Jump muscle versus indirect flight muscle in adult Drosophila melanogaster [1-238 of 2388]

This page compares two wild-type muscles of the adult fruit fly thorax by TMT-labelled mass spectrometry. The jump muscle (tergal depressor of the trochanter) is a tubular, synchronous muscle. The indirect flight muscles are fibrillar, stretch-activated and exceptionally rich in mitochondria.

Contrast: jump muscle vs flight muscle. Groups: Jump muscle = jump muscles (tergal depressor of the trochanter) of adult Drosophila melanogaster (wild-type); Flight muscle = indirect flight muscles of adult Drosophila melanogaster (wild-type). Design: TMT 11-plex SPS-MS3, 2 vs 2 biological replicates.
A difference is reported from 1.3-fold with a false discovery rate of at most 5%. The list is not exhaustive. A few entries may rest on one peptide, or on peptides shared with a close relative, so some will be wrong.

Of 3684 proteins tested, 1118 were higher and 1270 lower in “Jump muscle” than in “Flight muscle”.

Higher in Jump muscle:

| symbol | protein id | protein name | factor | q |
| --- | --- | --- | --- | --- |
| CG7990 | Q86MQ1 | GH28883p | 110-fold | 0.0005 |
| CG9783 | A8JQT1 | Guanylate cyclase | 58-fold | 0.0003 |
| Dmel\CG14657 | Q9VN63 | LD28447p | 34-fold | 9e-05 |
| TpnC41C | A0A0B4K6P6 | GEO08241p1 | 31-fold | 6e-05 |
| D6W4L2 | D6W4L2 | Myosin light chain alkali | 29-fold | 6e-05 |
| CG6544 | A0A0B4LGZ7 | Uncharacterized protein, isoform H | 28-fold | 6e-05 |
| Scp1 | Q8MSI2 | GH15296p | 19-fold | 6e-05 |
| Tex9 | Q8T906 | AT13019p | 18-fold | 6e-05 |
| Clk-RF | G7H802 | AT07720p1 | 18-fold | 9e-05 |
| CG13783 | Q1WWB4 | IP10669p | 17-fold | 0.0002 |
| Dmel\CG15211 | Q9VZ71 | RE01453p | 17-fold | 9e-05 |
| CG9297 | Q6NL87 | RE64616p | 16-fold | 6e-05 |
| Dmel\CG5177 | Q9VM18 | Trehalose 6-phosphate phosphatase | 16-fold | 6e-05 |
| BcDNA:RE63063 | Q9VV29 | GEO12576p1 | 16-fold | 0.0003 |
| tmn | Q8I0D4 | RE20510p | 15-fold | 6e-05 |
| HDC09502 | Q6ILF8 | HDC09502 | 15-fold | 6e-05 |
| heph | Q8IMF8 | Hephaestus, isoform C | 13-fold | 6e-05 |
| CG7701 | Q8T0M2 | GH22734p | 12-fold | 6e-05 |
| CG32950 | Q9VBC1 | Uncharacterized protein, isoform A | 12-fold | 6e-05 |
| A0A1B2AL87 | A0A1B2AL87 | GEO04249p1 | 11-fold | 6e-05 |
| veli | Q9VBY7 | Protein lin-7 homolog | 10-fold | 6e-05 |
| mrj | A8DYF7 | Mrj, isoform E | 10-fold | 6e-05 |
| DNAlig4 | Q8MS06 | DNA ligase 4 | 9.4-fold | 0.0001 |
| metro | A0A0B4LF49 | Menage a trois, isoform D | 9.3-fold | 6e-05 |
| PIG-L | Q7KSB6 | N-acetylglucosaminyl-phosphatidylinositol de-N-acetylase | 9.3-fold | 7e-05 |
| WASp | Q86B74 | WASp, isoform C | 9.1-fold | 7e-05 |
| Asph | A0A0B4K7C1 | Aspartyl beta-hydroxylase, isoform H | 9.1-fold | 6e-05 |
| Traf6 | Q9XYQ9 | TNF-receptor-associated factor 2 | 8.2-fold | 6e-05 |
| dokb | Q9VU75 | RH45712p | 8-fold | 6e-05 |
| zormin | Q0E8J3 | Zormin, isoform I | 7.5-fold | 6e-05 |
| SkpB | Q7KJ69 | GEO01805p1 | 7.4-fold | 7e-05 |
| Dmel\CG13887 | Q9W0M4 | Endoplasmic reticulum transmembrane protein | 7.2-fold | 6e-05 |
| CG17618 | A0A0B4LHK8 | Uncharacterized protein, isoform D | 7.2-fold | 7e-05 |
| Spc105R-RA | B5RJI9 | IP22012p | 7.2-fold | 6e-05 |
| Sh | E1JJQ5 | Shaker, isoform H | 7.1-fold | 7e-05 |
| CG9216 | M9PHV4 | Uncharacterized protein, isoform F | 7.1-fold | 6e-05 |
| MICU3 | Q86PE4 | RH09265p | 6.9-fold | 6e-05 |
| EG:17E2.1 | Q9W511 | LD17911p | 6.7-fold | 7e-05 |
| anon-37B-2 | Q8IA62 | Calcium load-activated calcium channel | 6.6-fold | 7e-05 |
| repo | Q24477 | Reversed polarity | 6.5-fold | 0.0003 |
| babos | Q9W258 | Babos, isoform A | 6.5-fold | 6e-05 |
| HDC09603 | Q6ILD6 | HDC09603 | 6.3-fold | 0.0001 |
| Calx | Q9VDG5 | Sodium/calcium exchanger Calx | 6.2-fold | 7e-05 |
| Dmel\CG17124 | Q9VKQ5 | GEO07393p1 | 6.2-fold | 6e-05 |
| CG8793-RA | B7FNQ9 | RE63961p | 6.2-fold | 0.0005 |
| CG5171-RC | C9QPE7 | Trehalose 6-phosphate phosphatase | 6.1-fold | 6e-05 |
| Reg-5 | A0A0B4K7I0 | Rhythmically expressed gene 5, isoform B | 6-fold | 9e-05 |
| CG9603-RA | D1Z3A3 | MIP15419p | 5.9-fold | 0.0002 |
| CkIIalpha-i3 | Q8IRI7 | CKII-alpha subunit interactor-3, isoform B | 5.8-fold | 7e-05 |
| BBS1-RA | F3YDL9 | MIP30414p | 5.7-fold | 0.0002 |
| su(Hw) | A0A0B4K6W1 | Suppressor of hairy wing, isoform C | 5.6-fold | 0.002 |
| Lnpk | Q7K2N0 | Endoplasmic reticulum junction formation protein lunapark | 5.5-fold | 7e-05 |
| Stim-RA | Q7KUZ0 | HL01465p | 5.4-fold | 6e-05 |
| Dmel\CG4962 | Q9VV21 | GEO07736p1 | 5.4-fold | 0.0002 |
| CG6108 | Q8IP76 | Uncharacterized protein, isoform D | 5.3-fold | 6e-05 |
| Dmel\CG5001 | Q9VPY9 | FI02090p | 5.2-fold | 0.0001 |
| CG44085 | Q8MQP0 | RE28238p | 5.1-fold | 6e-05 |
| Pfdn2 | M9PF40 | Prefoldin 2, isoform B | 5-fold | 6e-05 |
| CG12239 | A9YIY4 | CG12239-PA | 5-fold | 0.0001 |
| CG5376-RA | F3YDD3 | FI14705p | 5-fold | 7e-05 |
| ssp7 | Q8IR95 | GEO09608p1 | 5-fold | 7e-05 |
| SERCA | A0A0B4LGB7 | Calcium-transporting ATPase | 5-fold | 0.0001 |
| l(2)01289 | E1JGY6 | Lethal (2) 01289, isoform F | 4.9-fold | 7e-05 |
| nemy | Q0E9A2 | No extended memory, isoform C | 4.9-fold | 0.0003 |
| CG2330-RA | B3DNM6 | RH09294p | 4.9-fold | 6e-05 |
| Dmel\CG11007 | A0A0B4LFY2 | Uncharacterized protein, isoform B | 4.8-fold | 8e-05 |
| tn | Q7JUV6 | GH06739p | 4.8-fold | 6e-05 |
| dHspB8 | Q9VWG1 | LD37169p | 4.8-fold | 6e-05 |
| EMC8-9 | Q86R94 | SD01117p | 4.8-fold | 6e-05 |
| knon | Q8MSH2 | GH25986p | 4.8-fold | 9e-05 |
| Dgkepsilon | Q7K579 | Diacylglycerol kinase | 4.8-fold | 0.001 |
| aust | Q9VLD7 | Australin, isoform A | 4.8-fold | 0.007 |
| anon-EST:fe2A9 | Q59DP4 | Uncharacterized protein, isoform A | 4.7-fold | 0.0006 |
| Dmel\CG2082 | Q59E07 | Uncharacterized protein, isoform C | 4.7-fold | 9e-05 |
| CG6043 | Q9VK08 | Uncharacterized protein, isoform P | 4.6-fold | 6e-05 |
| Dmel\CG14298 | Q9VE31 | GEO12059p1 | 4.5-fold | 0.0002 |
| Ca-P60A-RC | E8NHA8 | Calcium-transporting ATPase | 4.5-fold | 0.0002 |
| Dmel\CG6656 | Q9VD68 | GH19849p | 4.5-fold | 7e-05 |
| Dmel\CG1943 | Q9VI56 | GEO05313p1 | 4.4-fold | 0.0002 |
| enc | M9PH77 | Encore, isoform F | 4.3-fold | 0.0001 |
| gag | A5YVH6 | Gag protein | 4.3-fold | 0.0009 |
| Usp2 | X2JLM6 | Ubiquitin specific protease 2, isoform H | 4.3-fold | 6e-05 |
| Prm | A4V1N8 | FI03688p | 4.3-fold | 7e-05 |
| Psc | D0Z760 | MIP14548p | 4.3-fold | 0.0001 |
| CG10727 | M9PBR6 | Uncharacterized protein, isoform F | 4.2-fold | 0.0001 |
| Dmel\CG5597 | Q9W1H6 | GH04238p | 4.2-fold | 7e-05 |
| CG16704 | Q8SY86 | RH31195p | 4.2-fold | 0.0003 |
| Srp14 | Q9VDL0 | Signal recognition particle protein 14 | 4.2-fold | 0.0003 |
| Pka-R1 | M9MS72 | Protein kinase, cAMP-dependent, regulatory subunit type 1, isoform X | 4.2-fold | 7e-05 |
| PP2C | M9PCH3 | Uncharacterized protein, isoform D | 4.1-fold | 0.0002 |
| Dmel\CG2111 | Q9W2S7 | Aminopeptidase | 4.1-fold | 0.0001 |
| Dmel\CG8353 | Q9VLR2 | Cytidine deaminase | 4.1-fold | 0.0001 |
| sals | Q9VGN4 | Sarcomere length short, isoform B | 4.1-fold | 6e-05 |
| CG4975-RB | Q8MRX2 | SD16468p2 | 4.1-fold | 0.0001 |
| Dmel\CG4984 | E1JGK3 | FI18012p1 | 4-fold | 0.0001 |
| Spn42Da | Q8MPN8 | Serpin 4 | 4-fold | 8e-05 |
| CG5740 | Q9VD46 | Uncharacterized protein, isoform B | 4-fold | 0.003 |
| BEST:LD29996 | Q9VNA3 | GH21273p | 4-fold | 7e-05 |
| dnc | E2QD73 | Phosphodiesterase | 3.9-fold | 6e-05 |
| grp-RD | F0JAI9 | AT13792p | 3.8-fold | 0.0005 |
| CG13252 | Q8T9J3 | GM08106p | 3.8-fold | 0.01 |
| RIC-3 | E1JGP2 | RIC3 acetylcholine receptor chaperone, isoform N | 3.8-fold | 0.0001 |
| anon-EST:Posey161 | Q9VHK7 | GEO07179p1 | 3.7-fold | 6e-05 |
| cni | M9PDJ6 | Cornichon, isoform C | 3.7-fold | 0.0005 |
| CG31758 | M9PBA3 | Uncharacterized protein, isoform A | 3.7-fold | 0.0003 |
| CG14458 | Q4ABH5 | Uncharacterized protein | 3.6-fold | 0.0006 |
| path | Q9VT03 | Pathetic, isoform E | 3.6-fold | 0.0005 |
| CG6972 | Q8MSS4 | RH25557p | 3.6-fold | 7e-05 |
| Mf | Q9VFC7 | Mf5 protein | 3.6-fold | 0.0003 |
| solo | A0A0S0WFC5 | Sisters on the loose, isoform B | 3.6-fold | 0.0003 |
| Ca-Ma2d | Q8IP22 | Ca[2+] channel Muscle-specific alpha2/delta subunit, isoform A | 3.6-fold | 0.0001 |
| Dmel\CG11760 | Q8INQ3 | GEO13292p1 | 3.6-fold | 0.0001 |
| HDC14963 | Q6IJF9 | HDC14963 | 3.6-fold | 0.002 |
| CG42725-RA | F3YDA8 | MIP29112p | 3.6-fold | 0.0004 |
| AQP | E1JH55 | Aquaporin | 3.5-fold | 0.0002 |
| Ca-beta | M9ND67 | Ca2+-channel-protein-beta-subunit, isoform Q | 3.5-fold | 0.0002 |
| msta-RA | B5RJI3 | IP12582p | 3.5-fold | 0.0001 |

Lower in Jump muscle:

| gene name | accession | protein | factor | q |
| --- | --- | --- | --- | --- |
| CG33228-RA | B3DNG1 | IP20606p | 150-fold | 0.01 |
| Q29QN2 | Q29QN2 | IP08218p | 120-fold | 0.002 |
| COX7AL2 | Q6IHY5 | Cytochrome c oxidase subunit 7A-like 2, isoform A | 110-fold | 0.003 |
| Dmel\CG17734 | A0A0B4K6E6 | Uncharacterized protein, isoform C | 110-fold | 0.001 |
| ND-B8 | Q9VR00 | NADH dehydrogenase [ubiquinone] 1 alpha subcomplex subunit 2 | 70-fold | 6e-05 |
| Dmel\CG2818 | Q9VQU3 | LD22655p | 58-fold | 0.0007 |
| TpnC4 | Q8SZM6 | RH03361p | 52-fold | 0.0005 |
| CG34242-RA | A1A6X2 | IP16893p | 51-fold | 0.003 |
| Strn-Mlck | A1ZA73 | Stretchin-Mlck, isoform R | 45-fold | 0.0001 |
| CG17734 | Q8SXE6 | RH54117p | 41-fold | 0.0002 |
| Zasp67 | M9PEZ7 | Z band alternatively spliced PDZ-motif protein 67, isoform E | 38-fold | 0.0002 |
| SdhC | Q9VGS3 | RH44771p | 38-fold | 0.0002 |
| Mpcp1 | Q7JUS9 | Phosphate carrier protein, mitochondrial | 36-fold | 0.0002 |
| thw | Q9VI80 | Thawb | 35-fold | 0.0004 |
| CYTB | B6E0S9 | Cytochrome b | 31-fold | 6e-05 |
| Smu1 | Q9VE18 | WD40 repeat-containing protein SMU1 | 30-fold | 0.001 |
| CG14011 | Q58CJ0 | AT05371p | 29-fold | 6e-05 |
| Suv4-20-RA | C7LA67 | Histone-lysine N-methyltransferase | 28-fold | 0.0004 |
| CG2022-RA | B5RJP1 | FI07910p | 28-fold | 7e-05 |
| CG4692-RB | B5RJ63 | FI07616p | 27-fold | 6e-05 |
| cos | A0A0B4KED9 | Costa, isoform B | 26-fold | 0.0003 |
| nad3 | J7FKZ6 | NADH-ubiquinone oxidoreductase chain 3 | 24-fold | 0.0001 |
| ND-B12 | Q9W2E8 | NADH dehydrogenase (Ubiquinone) B12 subunit, isoform A | 24-fold | 0.0001 |
| CG9485-RB | C7LAB1 | SD23689p | 23-fold | 0.0001 |
| Dmel\CG17712 | Q9Y153 | BcDNA.GH03377 | 23-fold | 0.0005 |
| nej | O01368 | CREB-binding protein homolog | 22-fold | 0.002 |
| anon-WO0118547.426 | Q9VHW5 | LD38634p | 22-fold | 0.0005 |
| UQCR-Q | Q9VVH5 | Cytochrome b-c1 complex subunit 8 | 22-fold | 0.0001 |
| A0A1B2AJQ1 | A0A1B2AJQ1 | GEO13363p1 | 22-fold | 9e-05 |
| ND-B17 | Q9V3W2 | GM23292p | 22-fold | 0.0001 |
| ATPsynG | Q9VKM3 | ATP synthase, subunit G, isoform A | 22-fold | 0.0001 |
| Cyt-c1 | Q9VRL0 | Cytochrome c1, isoform A | 21-fold | 0.0001 |
| COX2 | J9TIE4 | Cytochrome c oxidase subunit 2 | 21-fold | 7e-05 |
| Dmel\CG17230 | Q7K4X4 | GH24095p | 21-fold | 0.0001 |
| Dmel\CG2993 | A0A0B4KGR0 | Uncharacterized protein, isoform B | 21-fold | 0.0001 |
| ND-20 | Q9VXK7 | Probable NADH dehydrogenase [ubiquinone] iron-sulfur protein 7, mitochondrial | 21-fold | 0.0001 |
| 18w | Q7JPR9 | Tlr protein | 21-fold | 0.0004 |
| ND-B17.2 | Q9VQD7 | NADH dehydrogenase [ubiquinone] 1 alpha subcomplex subunit 12 | 21-fold | 8e-05 |
| Dmel\CG6761 | M9PEY8 | Uncharacterized protein, isoform B | 20-fold | 7e-05 |
| Vps11 | Q8SX81 | Vacuolar protein sorting-associated protein 11 homolog | 20-fold | 8e-05 |
| kl-3 | A8Y5B7 | Male fertility factor kl3 | 20-fold | 0.0002 |
| Gbs-76A | M9PCY7 | Glycogen binding subunit 76A, isoform B | 19-fold | 0.0001 |
| BcDNA.GH02340 | Q9U6P5 | BcDNA.GH02340 | 19-fold | 0.0002 |
| roh | Q0E8X7 | Reduction of Rh1, isoform A | 19-fold | 8e-05 |
| Pfk-RB | C8VV04 | ATP-dependent 6-phosphofructokinase | 19-fold | 8e-05 |
| Q8SXW2 | Q8SXW2 | NADH dehydrogenase [ubiquinone] 1 alpha subcomplex subunit 1 | 19-fold | 8e-05 |
| Dmel\CG9399 | Q9VHB1 | Mitochondrial pyruvate carrier | 18-fold | 8e-05 |
| fln | M9PD14 | Flightin, isoform B | 18-fold | 6e-05 |
| GstS1 | A4UZL5 | Glutathione S transferase S1, isoform C | 18-fold | 0.0001 |
| CG12982 | B7Z095 | Uncharacterized protein | 18-fold | 0.0002 |
| ND-13B | Q9VTB4 | NADH dehydrogenase (Ubiquinone) 13 kDa B subunit | 18-fold | 9e-05 |
| ATPsynE | O77134 | 9 kD basic protein | 18-fold | 9e-05 |
| Pfk-RC | C7LA80 | ATP-dependent 6-phosphofructokinase | 17-fold | 7e-05 |
| ND4 | A0A0K0K2C8 | NADH-ubiquinone oxidoreductase chain 4 | 17-fold | 0.0001 |
| CG4908 | Q1EHJ2 | RE04126p | 17-fold | 0.001 |
| sesB | X2JB48 | Stress-sensitive B, isoform E | 17-fold | 6e-05 |
| Tom6 | Q6IGW6 | GEO13367p1 | 17-fold | 0.0006 |
| Dmel\CG13220 | Q6NP72 | GEO09659p1 | 16-fold | 0.0002 |
| Dmel\CG1824 | Q9VYL5 | Mitochondrial potassium channel ATP-binding subunit | 16-fold | 7e-05 |
| UQCR-6.4 | Q500Y7 | GEO11443p1 | 16-fold | 6e-05 |
| SmydA-7 | Q8MSC1 | LD23906p | 16-fold | 0.002 |
| bbc-RB | U3GRY8 | FI24279p1 | 16-fold | 6e-05 |
| hob | Q9VZS7 | Protein hobbit | 16-fold | 7e-05 |
| Dmel\CG14708 | Q9VGM5 | IP07109p | 16-fold | 0.0009 |
| ND-B14.7 | Q7JYH3 | NADH dehydrogenase (Ubiquinone) B14.7 subunit | 16-fold | 0.0001 |
| Obp56c | A9QHH7 | Odorant-binding protein 56c | 15-fold | 0.0002 |
| fal | Q7K4R8 | LD25913p | 15-fold | 0.0004 |
| ND-B14.5B | Q9VQM2 | NADH dehydrogenase [ubiquinone] 1 subunit C2 | 15-fold | 8e-05 |
| Minos1b | Q8SY69 | MICOS complex subunit MIC10 | 15-fold | 6e-05 |
| Oscp | Q8INE6 | Oligomycin sensitivity conferral protein | 15-fold | 7e-05 |
| Dmel\CG1208 | Q8T0T6 | GH09052p | 15-fold | 6e-05 |
| CG6020-RA | A0A024E3A5 | NADH dehydrogenase [ubiquinone] 1 alpha subcomplex subunit 9, mitochondrial | 15-fold | 7e-05 |
| Timmdc1 | P81928 | Complex I assembly factor TIMMDC1, mitochondrial | 15-fold | 0.0002 |
| COX4 | Q9VIQ8 | Cytochrome c oxidase subunit 4, isoform A | 14-fold | 7e-05 |
| OXA1L | Q9Y171 | BcDNA.GH02220 | 14-fold | 8e-05 |
| RFeSP | Q9VQ29 | Cytochrome b-c1 complex subunit Rieske, mitochondrial | 14-fold | 9e-05 |
| cype | Q9VMS1 | Cyclope, isoform A | 14-fold | 8e-05 |
| CG8768 | E1UIK6 | CG8768 protein | 14-fold | 6e-05 |
| ND-51L1 | A1ZAW7 | NADH dehydrogenase (Ubiquinone) 51 kDa subunit-like 1 | 14-fold | 6e-05 |
| COI | A0A023UIB9 | Cytochrome c oxidase subunit 1 | 14-fold | 9e-05 |
| HDC06552 | Q6IGE0 | HDC06552 | 14-fold | 0.0002 |
| Dmel\CG9837 | E1JIF5 | Uncharacterized protein, isoform D | 14-fold | 0.001 |
| CG16851 | M9MRJ1 | Uncharacterized protein, isoform F | 14-fold | 0.0003 |
| Dmel\CG45089 | X2JCX4 | Uncharacterized protein, isoform A | 14-fold | 6e-05 |
| ND-51 | Q9VMI3 | NADH dehydrogenase [ubiquinone] flavoprotein 1, mitochondrial | 13-fold | 7e-05 |
| Dmel\CG42749 | M9MS70 | Uncharacterized protein, isoform C | 13-fold | 0.0002 |
| Adck1 | Q9W133 | AarF domain-containing kinase 1 | 13-fold | 6e-05 |
| Mpc1 | A0A0B4KHD3 | Mitochondrial pyruvate carrier | 13-fold | 6e-05 |
| Dmel\CG6293 | Q9VH02 | LD30822p | 13-fold | 6e-05 |
| ND75 | Q6NP42 | RE66734p | 13-fold | 7e-05 |
| gry | Q960U6 | Trafficking protein particle complex subunit 11 | 13-fold | 0.0002 |
| Dmel\CG34338 | A8JV15 | Uncharacterized protein | 13-fold | 8e-05 |
| UGP | Q9VSW1 | UTP--glucose-1-phosphate uridylyltransferase | 13-fold | 7e-05 |
| RFeSP-RA | H9XQA8 | FI20123p1 | 13-fold | 0.0001 |
| Dmel\CG42497 | E1JGR3 | GEO02620p1 | 13-fold | 0.0002 |
| SLIRP1 | Q0KHQ1 | GEO13361p1 | 13-fold | 6e-05 |
| Dlat | Q9VM14 | dihydrolipoyllysine-residue acetyltransferase | 13-fold | 6e-05 |
| mAcon2 | Q8T4D6 | Aconitate hydratase, mitochondrial | 12-fold | 8e-05 |
| Toll-6 | Q95RV9 | LD08841p | 12-fold | 0.0005 |
| Gpo1 | Q7K569 | Glycerol-3-phosphate dehydrogenase | 12-fold | 6e-05 |
| Dmel\CG9921 | Q9VXH4 | RE16337p | 12-fold | 0.0001 |
| Dmel\CG3597 | M9PE54 | Trans-1,2-dihydrobenzene-1,2-diol dehydrogenase | 12-fold | 6e-05 |
| Romo1 | Q9VUM2 |  | 12-fold | 6e-05 |
| Mlp60A | B7YZP9 | Muscle LIM protein at 60A, isoform B | 12-fold | 0.0001 |
| Ugalt | Q9W4W6 | CMP-sialic acid/UDP-galactose transporter | 12-fold | 9e-05 |
| NdufA3 | Q9W380 | NADH dehydrogenase [ubiquinone] 1 alpha subcomplex subunit 3 | 12-fold | 6e-05 |
| ND-B15 | Q6IDF5 | NADH dehydrogenase (Ubiquinone) B15 subunit | 12-fold | 6e-05 |
| Dmel\CG5028 | A8JRC1 | Isocitrate dehydrogenase (NAD(+)) 3 non-catalytic subunit gamma, isoform D | 11-fold | 6e-05 |
| mAcon1 | Q9VIE8 | Aconitate hydratase, mitochondrial | 11-fold | 6e-05 |
| Idh3b | Q9VD58 | Isocitric dehydrogenase subunit beta | 11-fold | 6e-05 |
| CG32026-RA | D3DN10 | Probable isocitrate dehydrogenase [NAD] subunit alpha, mitochondrial | 11-fold | 7e-05 |
| A0A1B2AJ92 | A0A1B2AJ92 | MICOS complex subunit MIC13 | 11-fold | 6e-05 |
| ND-49 | Q9V4E0 | Complex I-49kD | 11-fold | 6e-05 |
| Pde8 | Q8MLR1 | Phosphodiesterase 8, isoform D | 11-fold | 8e-05 |
| ND-AGGG | Q7PL91 | GEO11417p1 | 11-fold | 7e-05 |
| UQCR-C1 | Q9VFF0 | Mitochondrial-processing peptidase subunit beta | 11-fold | 6e-05 |
| Scot | Q8IGC8 | RH54340p | 11-fold | 6e-05 |
| ND-B14 | Q7JZK1 | NADH dehydrogenase (Ubiquinone) B14 subunit, isoform A | 11-fold | 6e-05 |

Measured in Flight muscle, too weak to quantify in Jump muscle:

| gene name | accession | description | replicates detected |
| --- | --- | --- | --- |
| Pcif1 | Q960B9 | SD08128p | 2/2 |
| HDC11843 | Q6IKQ7 | HDC11843 | 2/2 |
| HDC17204 | Q6IIS8 | HDC17204 | 2/2 |

Troponin C isoforms switch: TpnC41C is higher in jump muscle and the flight-muscle isoform TpnC4 is lower. Stretchin-Mlck and Zasp67 are also much lower. Many respiratory-chain components, including COX7AL2, SdhC, cytochrome b, nad3 and UQCR-Q, are lower in jump muscle, reflecting the far greater mitochondrial content of flight muscle.